== pafah1b2 (platelet-activating factor acetylhydrolase IB subunit beta isoform X2), Xenopus tropicalis ==

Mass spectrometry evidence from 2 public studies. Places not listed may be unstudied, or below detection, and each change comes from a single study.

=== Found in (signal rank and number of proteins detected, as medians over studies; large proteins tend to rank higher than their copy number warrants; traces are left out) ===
toe tip: no. 770 of 2300 (1 study)
toe tip with claw: no. 940 of 2100 (1 study)
embryo: no. 900 of 1900 (1 study)
back skin: no. 980 of 2100 (1 study)